HSD3B7 (3 beta-hydroxysteroid dehydrogenase type 7), Homo sapiens

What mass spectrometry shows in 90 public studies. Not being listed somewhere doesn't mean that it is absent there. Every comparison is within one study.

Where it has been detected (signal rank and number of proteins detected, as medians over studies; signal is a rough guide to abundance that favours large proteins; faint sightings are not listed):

hepatocyte spheroids [no. 1200 of 3200 (3 studies, 870 to 1500)]
dermal fibroblasts [no. 2100 of 6700 (2 studies, 1300 to 2900)]
hepatocytes [no. 1800 of 4100 (7 studies, 1300 to 1900)]
cultured adipocytes [no. 2400 of 6000 (1 study)]
primary hepatocytes [no. 2200 of 4900 (3 studies, 1200 to 2300)]
liver [no. 2300 of 4900 (14 studies, middle half 2100 to 2700)]
adrenal gland [no. 2600 of 6300 (1 study)]
synovial membrane [no. 2800 of 7000 (1 study)]
liver spheroids [no. 2800 of 5900 (1 study)]
gingival fibroblasts (Homo sapiens with Human alphaherpesvirus 1) [no. 2700 of 5200 (1 study)]
monocyte-derived macrophages [no. 3200 of 6300 (2 studies, 2900 to 3600)]
microglia [no. 3500 of 7200 (1 study)]
HepG2 cells [no. 3700 of 7700 (13 studies, middle half 2600 to 4300)]
LNCaP cells [no. 3400 of 6600 (3 studies, 3100 to 4200)]
HepAD38 cells [no. 3000 of 4400 (1 study)]
prostate cancer organoids [no. 4000 of 7100 (1 study)]
exocrine pancreas [no. 3900 of 6700 (1 study)]
granulosa cells [no. 3600 of 5700 (1 study)]
22Rv1 cells [no. 4000 of 6700 (3 studies, 3500 to 4600)]
NCI-H2030 cells [no. 4400 of 7900 (1 study)]
Huh7 cells [no. 4400 of 7400 (1 study)]
T47D cells [no. 4400 of 6900 (1 study)]
Hep3B2.1-7 cells [no. 4300 of 6600 (1 study)]
ARPE-19 cells [no. 4900 of 8300 (1 study)]
HCT116 cells [no. 5600 of 11000 (1 study)]
MCF7 cells [no. 4500 of 6600 (4 studies, 2400 to 5200)]
MFM223 and MDA-MB-231 cells [no. 4600 of 6900 (1 study)]
intestinal organoid monolayers (Homo sapiens with microbial community) [no. 4400 of 6300 (1 study)]
A549 cells [no. 5100 of 7500 (1 study)]
BT-20 cells [no. 5500 of 8100 (1 study)]
prostate cancer cells [no. 6100 of 9600 (1 study)]
mammary xenograft tumor (Homo sapiens with Mus musculus) [no. 5600 of 8300 (1 study)]
MDA-MB-231 cells [no. 6400 of 9400 (1 study)]

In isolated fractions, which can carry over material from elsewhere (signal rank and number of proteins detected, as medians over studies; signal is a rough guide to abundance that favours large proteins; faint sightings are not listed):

THP-1 macrophages, lipid droplets [no. 290 of 1600 (1 study)]

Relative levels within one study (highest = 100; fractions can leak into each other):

HCC70 cells 100, MCF7 cells 76, BT-549 cells 72, SK-BR-3 cells 62, down to HCC1954 cells 43
T47D cells 100, MCF7 cells 68, HCC1419 cells 64, BT-20 cells 54, down to HCC38 cells 37
MDA-MB-453 cells 100, BT-549 cells 71, HCC1599 cells 65, HCC1937 cells 59, down to HCC2157 cells 54
hepatocytes 100
HepG2 cells 100, PLC/PRF/5 cells 43, Huh7 cells 27, Hep3B cells 24, down to HLE cells 3
MCF7 cells 100, NCI-H2030 cells 78, K562 cells 23, NCI-H1975 cells 22

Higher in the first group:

22Rv1 prostate cancer cells vs benign RWPE-1 cells, both in MEM — human 22Rv1 prostate cancer cells vs human RWPE-1 benign prostate epithelial cells — quantified only in 22Rv1 (n=3)
gefitinib (48 h) vs untreated, both with control siRNA — human A431 epidermoid carcinoma cells — 1.4x (n=3)
gefitinib-resistant HCC827/GR vs parental HCC827 — human HCC827 lung adenocarcinoma cells — 1.7x (n=3)
serum starvation (0.01% FBS, 1 day) vs complete medium — proliferative early-passage human IMR90 lung fibroblasts — quantified only in Starvation (n=3)
replicative senescence vs proliferative, both treated with 8 uM Bortezomib for 4 h — human IMR90 lung fibroblasts — 1.7x (n=4)
day 17 of differentiation vs day 0 — human induced pluripotent stem cells differentiated into keratinocytes in culture — 3.3x (n=5)
day 7 of differentiation vs day 0 iPSCs — human Ff-I01 iPSCs differentiated into hepatocyte-like cells in 2D culture — 2x (n=3)
day 9 of differentiation vs day 0 iPSCs — human Ff-I01 iPSCs differentiated into hepatocyte-like cells in 2D culture — 1.9x (n=3)
day 11 of differentiation vs day 0 iPSCs — human Ff-I01 iPSCs differentiated into hepatocyte-like cells in 2D culture — 2.4x (n=3)
day 13 of differentiation vs day 0 iPSCs — human Ff-I01 iPSCs differentiated into hepatocyte-like cells in 2D culture — 7x (n=3); this study has 2 more such comparisons
hepatocellular carcinoma vs intrahepatic cholangiocarcinoma on normal liver — fresh-frozen tumour tissue from patients with liver or bile duct cancers — 11x (n=6)
LNCaP prostate cancer cells vs benign RWPE-1 cells, both in MEM — human LNCaP prostate cancer cells vs human RWPE-1 benign prostate epithelial cells — quantified only in LNCaP (n=3)
long-term estrogen-deprived (LTED) cells in their own estrogen-free medium vs parental cells in normal medium — human MCF7 breast cancer cells — 1.9x (n=3)
long-term estrogen deprivation vs parental regular medium — human MCF7 breast cancer cells — 1.7x (n=3)
JWJ-01-306 (5 days) vs DMSO — human pancreatic ductal adenocarcinoma cells — 1.7x (n=3)
sotorasib plus JWJ-01-306 vs sotorasib alone (5 days) — human pancreatic ductal adenocarcinoma cells — 1.6x (n=3)
PMA-differentiated M0 macrophages vs undifferentiated THP-1 monocytes — PMA-differentiated human THP-1 macrophages vs human THP-1 cells — quantified only in M0 (n=3)
M1-like polarization (IFN-gamma + LPS) vs M0 macrophages — PMA-differentiated human THP-1 macrophages — 1.6x (n=3)

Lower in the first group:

PNPLA3-I148M vs wild-type PNPLA3, both treated with oleic acid for 16 h — human Hep3B hepatoma cells with endogenous PNPLA3 (HiBiT-tagged) — 1.4x (n=8)
serum-free substitute vs fetal bovine serum at seeding, 1 week culture — 3D spheroids of primary human hepatocytes — 1.9x (n=4)
serum-free substitute vs fetal bovine serum at seeding, 2 weeks culture — 3D spheroids of primary human hepatocytes — 1.8x (n=4)
serum-free substitute vs fetal bovine serum at seeding, 3 weeks culture — 3D spheroids of primary human hepatocytes — 2x (n=4)
iPSC 201B7 vs parental dermal fibroblasts — human induced pluripotent stem cells 201B7 vs human dermal fibroblasts HDF1388 in culture — quantified only in Fibroblasts (n=3)
passage 0 vs day 17 of differentiation — human induced pluripotent stem cells differentiated into keratinocytes in culture — 2.5x (n=5)
hepatocellular carcinoma tumor vs matched adjacent non-tumor tissue — liver tissue of hepatocellular carcinoma patients — 2.7x (n=8)
squamous cell carcinoma vs adenocarcinoma — early-stage non-small cell lung cancer tumours — 1.3x (n=32)
STARD7 shRNA knockdown vs control shRNA — human MCF7 breast cancer cells — 1.8x (n=3)
Melbourne Medium vs conventional DMEM, both in 2D culture — human MCF-7 breast cancer cells — 1.6x (n=4)
tamoxifen-resistant (TAMR) vs parental, both serum-starved and unstimulated — human MCF7 breast cancer cells — 2.3x (n=3)
IGF1 supplementation vs none, day 3 of differentiation — primary human myotubes differentiated in culture from skeletal muscle myoblasts in serum-free medium — 1.9x (n=4)
IGF1 supplementation vs none, day 5 of differentiation — primary human myotubes differentiated in culture from skeletal muscle myoblasts in serum-free medium — 2.1x (n=4)
IGF1 supplementation vs none, day 8 of differentiation — primary human myotubes differentiated in culture from skeletal muscle myoblasts in serum-free medium — 1.8x (n=4)
IGF1 supplementation vs none, day 9 of differentiation — primary human myotubes differentiated in culture from skeletal muscle myoblasts in serum-free medium — 2x (n=4); this study has 2 more such comparisons
rosiglitazone vs DMSO (8 days) — in vitro differentiated human SGBS adipocytes — 1.6x (n=3)
periprosthetic joint infection vs non-infectious arthroplasty failure — sonicate fluid from arthroplasty components removed at revision surgery from people — 3.2x (n=24)

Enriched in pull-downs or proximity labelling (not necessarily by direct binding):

pac-17-HDHA probe with UV vs without UV — primary human M2 macrophages differentiated from monocytes with M-CSF, probe pull-downs — 38x (n=3)

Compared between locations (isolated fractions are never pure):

hepatic stellate cells vs hepatocytes — Homo sapiens — quantified only in Hepatocytes (n=3)